# Sus scrofa SNAP29, Synaptosomal-associated protein 29 [F1RKY1]

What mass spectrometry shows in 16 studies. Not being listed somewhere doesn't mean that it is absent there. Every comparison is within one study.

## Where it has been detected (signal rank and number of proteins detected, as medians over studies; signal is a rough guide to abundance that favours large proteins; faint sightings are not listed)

• granulosa cells | rank 920 of 4300 (1 study)
• anterior pituitary cells | rank 1500 of 6400 (1 study)
• skeletal muscle | rank 530 of 780 (1 study)
• pancreas | rank 2400 of 6500 (2 studies, 2300 to 2500)
• cecum | rank 1800 of 3500 (1 study)
• skeletal muscle | rank 1700 of 3000 (1 study)
• stomach fundus | rank 1600 of 2400 (1 study)
• duodenum | rank 1900 of 3500 (1 study)
• endometrium | rank 2300 of 5100 (1 study)
• left ventricle | rank 2400 of 5000 (1 study)
• pancreatic ductal organoids | rank 3200 of 8300 (1 study)
• left atrium | rank 2600 of 5200 (1 study)
• right atrium | rank 2600 of 5200 (1 study)
• liver | rank 2700 of 5600 (1 study)
• right ventricle | rank 2700 of 5000 (1 study)
• distal colon | rank 2200 of 3200 (1 study)
• cerebral cortex | rank 2700 of 4600 (1 study)
• lung | rank 2700 of 4600 (1 study)
• caudate nucleus | rank 3400 of 5100 (1 study)
• lung | rank 3800 of 6100 (1 study)

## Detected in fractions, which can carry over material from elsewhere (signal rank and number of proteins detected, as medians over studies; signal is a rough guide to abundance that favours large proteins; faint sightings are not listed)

• gastric parietal cells, tubulovesicles | rank 480 of 2400 (1 study)
• gastric parietal cells, stimulation-associated vesicles | rank 620 of 2400 (1 study)

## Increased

• 6 months vs 0 months old, large-body Lijiang pigs [longissimus dorsi muscle of large-body Lijiang pigs]: 2× (n=3)
• 6 months vs 0 months old, small-body Lijiang pigs [longissimus dorsi muscle of small-body Lijiang pigs]: 2.4× (n=3)